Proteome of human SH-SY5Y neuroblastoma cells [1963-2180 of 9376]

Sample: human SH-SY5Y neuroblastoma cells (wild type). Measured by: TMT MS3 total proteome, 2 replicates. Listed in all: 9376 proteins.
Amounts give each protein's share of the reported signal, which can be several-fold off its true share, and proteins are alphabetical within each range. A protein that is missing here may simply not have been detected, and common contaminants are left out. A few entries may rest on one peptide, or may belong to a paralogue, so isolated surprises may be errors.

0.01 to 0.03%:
gene_name,protein
ABRAXAS2,BRISC complex subunit Abraxas 2
ADAM17,Disintegrin and metalloproteinase domain-containing protein 17
ADI1,Acireductone dioxygenase
ADSL,Adenylosuccinate lyase
AKT2,RAC-beta serine/threonine-protein kinase
ALCAM,CD166 antigen
ALDH16A1,Aldehyde dehydrogenase family 16 member A1
ALK,ALK tyrosine kinase receptor
ANAPC1,Anaphase-promoting complex subunit 1
ANP32E,Acidic leucine-rich nuclear phosphoprotein 32 family member E
AP2M1,AP-2 complex subunit mu
ARHGEF12,Rho guanine nucleotide exchange factor 12
ARID1B,AT-rich interactive domain-containing protein 1B
ARL6,ADP-ribosylation factor-like protein 6
ARPC4,Actin-related protein 2/3 complex subunit 4
ARPP19,cAMP-regulated phosphoprotein 19
BANF1,Barrier-to-autointegration factor
BAZ1A,Bromodomain adjacent to zinc finger domain protein 1A
BCCIP,BRCA2 and CDKN1A-interacting protein
BRD2,Bromodomain-containing protein 2
BUD31,Protein BUD31 homolog
CACNA2D1,Voltage-dependent calcium channel subunit alpha-2/delta-1
CAMK4,Calcium/calmodulin-dependent protein kinase type IV
CAMSAP1,Calmodulin-regulated spectrin-associated protein 1
CAPZA2,F-actin-capping protein subunit alpha-2
CCDC50,Coiled-coil domain-containing protein 50
CCDC51,Mitochondrial potassium channel
CCDC91,Coiled-coil domain-containing protein 91
CDH2,Cadherin-2
CHD7,Chromodomain-helicase-DNA-binding protein 7
CHD8,Chromodomain-helicase-DNA-binding protein 8
CIAPIN1,Anamorsin
CLCC1,Chloride channel CLIC-like protein 1
CLNS1A,Methylosome subunit pICln
CMBL,Carboxymethylenebutenolidase homolog
CMSS1,Protein CMSS1
CNDP2,Cytosolic non-specific dipeptidase
COMT,Catechol O-methyltransferase
COPS3,COP9 signalosome complex subunit 3
CPLX2,Complexin-2
CSRP1,Cysteine and glycine-rich protein 1
DBI,Acyl-CoA-binding protein
DDX49,Probable ATP-dependent RNA helicase DDX49
DDX54,ATP-dependent RNA helicase DDX54
DHRS7,Dehydrogenase/reductase SDR family member 7
DHX29,ATP-dependent RNA helicase DHX29
DLGAP4,Disks large-associated protein 4
DNAJC11,DnaJ homolog subfamily C member 11
DNAJC17,DnaJ homolog subfamily C member 17
DOCK6,Dedicator of cytokinesis protein 6
DPM1,Dolichol-phosphate mannosyltransferase subunit 1
EEF1E1,Eukaryotic translation elongation factor 1 epsilon-1
EHMT1,Histone-lysine N-methyltransferase EHMT1
EIF2B5,Translation initiation factor eIF2B subunit epsilon
EIF4E,Eukaryotic translation initiation factor 4E
EIPR1,EARP and GARP complex-interacting protein 1
EMC7,Endoplasmic reticulum membrane protein complex subunit 7
ENY2,Transcription and mRNA export factor ENY2
EPM2AIP1,EPM2A-interacting protein 1
EPN1,Epsin-1
ESF1,ESF1 homolog
EXOC3,Exocyst complex component 3
EXOC7,Exocyst complex component 7
EXOSC7,Exosome complex component RRP42
FAM120A,Constitutive coactivator of PPAR-gamma-like protein 1
FBLL1,RNA 2'-O-methyltransferase FBLL1
FECH,"Ferrochelatase, mitochondrial"
FHOD1,FH1/FH2 domain-containing protein 1
FKBP15,FK506-binding protein 15
FKBP2,Peptidyl-prolyl cis-trans isomerase FKBP2
FOXK1,Forkhead box protein K1
GCC2,GRIP and coiled-coil domain-containing protein 2
GLA,Alpha-galactosidase A
GNA11,Guanine nucleotide-binding protein subunit alpha-11
GOLM1,Golgi membrane protein 1
GPC2,Glypican-2
GRK3,G protein-coupled receptor kinase 3
GTF3C5,General transcription factor 3C polypeptide 5
GUK1,Guanylate kinase
HAGH,"Hydroxyacylglutathione hydrolase, mitochondrial"
HARS2,"Histidine--tRNA ligase, mitochondrial"
HEXB,Beta-hexosaminidase subunit beta
HOOK3,Protein Hook homolog 3
HPRT1,Hypoxanthine-guanine phosphoribosyltransferase
HTT,Huntingtin
INTS4,Integrator complex subunit 4
ITGA1,Integrin alpha-1
IWS1,Protein IWS1 homolog
KIF13B,Kinesin-like protein KIF13B
KLC2,Kinesin light chain 2
LASP1,LIM and SH3 domain protein 1
LDAH,Lipid droplet-associated hydrolase
LGALS3BP,Galectin-3-binding protein
LRRC57,Leucine-rich repeat-containing protein 57
MAK16,Protein MAK16 homolog
MAP7D1,MAP7 domain-containing protein 1
MAPK3,Mitogen-activated protein kinase 3
MAT2B,Methionine adenosyltransferase 2 subunit beta
MBD3,Methyl-CpG-binding domain protein 3
MED16,Mediator of RNA polymerase II transcription subunit 16
MESD,LRP chaperone MESD
MPHOSPH6,M-phase phosphoprotein 6
MPRIP,Myosin phosphatase Rho-interacting protein
MRPL4,Large ribosomal subunit protein uL4m
MRPL44,Large ribosomal subunit protein mL44
MRPL45,Large ribosomal subunit protein mL45
MRPL49,Large ribosomal subunit protein mL49
MRPS30,Large ribosomal subunit protein mL65
NCAPH,Condensin complex subunit 2
NCOR1,Nuclear receptor corepressor 1
NCSTN,Nicastrin
NDUFB11,"NADH dehydrogenase [ubiquinone] 1 beta subcomplex subunit 11, mitochondrial"
NHERF1,Na(+)/H(+) exchange regulatory cofactor NHE-RF1
NIPSNAP2,Protein NipSnap homolog 2
NOL11,Nucleolar protein 11
NRDC,Nardilysin
NSDHL,"Sterol-4-alpha-carboxylate 3-dehydrogenase, decarboxylating"
NUB1,NEDD8 ultimate buster 1
NUDT3,Diphosphoinositol polyphosphate phosphohydrolase 1
NUP62,Nuclear pore glycoprotein p62
NUP88,Nuclear pore complex protein Nup88
OARD1,ADP-ribose glycohydrolase OARD1
OCIAD1,OCIA domain-containing protein 1
ORC5,Origin recognition complex subunit 5
PACS1,Phosphofurin acidic cluster sorting protein 1
PAK1IP1,p21-activated protein kinase-interacting protein 1
PALM,Paralemmin-1
PCCA,"Propionyl-CoA carboxylase alpha chain, mitochondrial"
PCYT2,Ethanolamine-phosphate cytidylyltransferase
PDHX,"Pyruvate dehydrogenase protein X component, mitochondrial"
PEX14,Peroxisomal membrane protein PEX14
PHAX,Phosphorylated adapter RNA export protein
PHF23,PHD finger protein 23
PLCB3,"1-phosphatidylinositol 4,5-bisphosphate phosphodiesterase beta-3"
POLB,DNA polymerase beta
POLR2H,"DNA-directed RNA polymerases I, II, and III subunit RPABC3"
PPFIA1,Liprin-alpha-1
PPHLN1,Periphilin-1
PPP1CB,Serine/threonine-protein phosphatase PP1-beta catalytic subunit
PPP1R2,Protein phosphatase inhibitor 2
PPP1R8,Nuclear inhibitor of protein phosphatase 1
PPP6C,Serine/threonine-protein phosphatase 6 catalytic subunit
PREPL,Prolyl endopeptidase-like
PRKRIP1,PRKR-interacting protein 1
PRMT3,Protein arginine N-methyltransferase 3
PRPF18,Pre-mRNA-splicing factor 18
PSMB6,Proteasome subunit beta type-6
PTRHD1,Putative peptidyl-tRNA hydrolase PTRHD1
QRICH1,Transcriptional regulator QRICH1
RAB10,Ras-related protein Rab-10
RAD23A,UV excision repair protein RAD23 homolog A
RAP1B,Ras-related protein Rap-1b
RAVER1,Ribonucleoprotein PTB-binding 1
RCC1,Regulator of chromosome condensation
RCN1,Reticulocalbin-1
RDH11,Retinol dehydrogenase 11
RERE,Arginine-glutamic acid dipeptide repeats protein
RNH1,Ribonuclease inhibitor
RPL23,Large ribosomal subunit protein uL14
RPRD1B,Regulation of nuclear pre-mRNA domain-containing protein 1B
RPS26,Small ribosomal subunit protein eS26
RPS27L,Ribosomal protein eS27-like
RTF2,Replication termination factor 2
SAMM50,Sorting and assembly machinery component 50 homolog
SAP30BP,SAP30-binding protein
SARM1,NAD(+) hydrolase SARM1
SARS1,"Serine--tRNA ligase, cytoplasmic"
SCAF11,Protein SCAF11
SCCPDH,Saccharopine dehydrogenase-like oxidoreductase
SEC11A,Signal peptidase complex catalytic subunit SEC11A
SELENOH,Selenoprotein H
SFSWAP,"Splicing factor, suppressor of white-apricot homolog"
SFXN1,Sideroflexin-1
SH3BGRL,Adapter SH3BGRL
SHC1,SHC-transforming protein 1
SHTN1,Shootin-1
SKIC8,Superkiller complex protein 8
SLC30A9,"Proton-coupled zinc antiporter SLC30A9, mitochondrial"
SMARCD1,SWI/SNF-related matrix-associated actin-dependent regulator of chromatin subfamily D member 1
SMG1,Serine/threonine-protein kinase SMG1
SNRPG,Small nuclear ribonucleoprotein G
SPTLC1,Serine palmitoyltransferase 1
SRPRA,Signal recognition particle receptor subunit alpha
SRSF6,Serine/arginine-rich splicing factor 6
STRN3,Striatin-3
STUB1,E3 ubiquitin-protein ligase CHIP
TBC1D15,TBC1 domain family member 15
TBL2,Transducin beta-like protein 2
TFAP2B,Transcription factor AP-2-beta
TFB1M,"Dimethyladenosine transferase 1, mitochondrial"
TFCP2,Alpha-globin transcription factor CP2
TMED2,Transmembrane emp24 domain-containing protein 2
TMX2,Thioredoxin-related transmembrane protein 2
TOR1AIP2,Torsin-1A-interacting protein 2
TRAPPC8,Trafficking protein particle complex subunit 8
TRIM24,Transcription intermediary factor 1-alpha
TRIP11,Thyroid receptor-interacting protein 11
TXNL1,Thioredoxin-like protein 1
UBA5,Ubiquitin-like modifier-activating enzyme 5
UBE2Z,Ubiquitin-conjugating enzyme E2 Z
UBL4A,Ubiquitin-like protein 4A
UHRF1,E3 ubiquitin-protein ligase UHRF1
UNK,RING finger protein unkempt homolog
USP47,Ubiquitin carboxyl-terminal hydrolase 47
VAC14,Protein VAC14 homolog
VIRMA,Protein virilizer homolog
VPS36,Vacuolar protein-sorting-associated protein 36
VPS4A,Vacuolar protein sorting-associated protein 4A
WDR47,WD repeat-containing protein 47
WDR70,WD repeat-containing protein 70
WDR89,WD repeat-containing protein 89
XXYLT1,Xyloside xylosyltransferase 1
YARS2,"Tyrosine--tRNA ligase, mitochondrial"
YTHDF2,YTH domain-containing family protein 2
ZC3H7A,Zinc finger CCCH domain-containing protein 7A
ZNF207,BUB3-interacting and GLEBS motif-containing protein ZNF207
ZNF280D,Zinc finger protein 280D
ZNF622,Cytoplasmic 60S subunit biogenesis factor ZNF622